**Proteins co-purifying with FLAG-tagged Vps8D from Tetrahymena thermophila, compared with an untagged control**

Tetrahymena thermophila lacks the HOPS tethering complex but assembles several distinct versions of CORVET, a six-subunit endolysosomal tether, from paralogous subunits. Each version has its own copy of the CORVET-specific subunit Vps8. Here the Vps8D paralog, FLAG-tagged at its own gene, was captured on anti-FLAG beads from cryo-milled cells. Untagged CU428 cells processed identically serve as the control.

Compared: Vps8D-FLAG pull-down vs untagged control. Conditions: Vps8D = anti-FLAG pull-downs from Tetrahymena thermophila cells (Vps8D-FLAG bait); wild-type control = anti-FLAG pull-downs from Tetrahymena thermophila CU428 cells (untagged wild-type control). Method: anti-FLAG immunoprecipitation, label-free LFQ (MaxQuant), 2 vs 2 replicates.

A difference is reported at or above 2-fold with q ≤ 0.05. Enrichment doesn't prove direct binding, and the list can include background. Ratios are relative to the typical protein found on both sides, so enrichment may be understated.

Of 196 proteins tested, 6 were enriched.

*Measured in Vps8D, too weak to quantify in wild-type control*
sorting-like protein (TTHERM_01205260): 2/2 replicates; sorting protein (TTHERM_00242090): 2/2 replicates; amine-terminal region protein (TTHERM_00370870): 2/2 replicates; growth factor-beta receptor-associated protein, putative (TTHERM_01141590): 2/2 replicates; family protein (TTHERM_00355020): 2/2 replicates; TTHERM_00623050: 2/2 replicates.

Sorting proteins and a TGF-beta receptor-associated (Vps3-family) protein are detected only with the bait, in line with co-capture of CORVET partners. Two enriched proteins carry uninformative annotations, so their identity is unclear.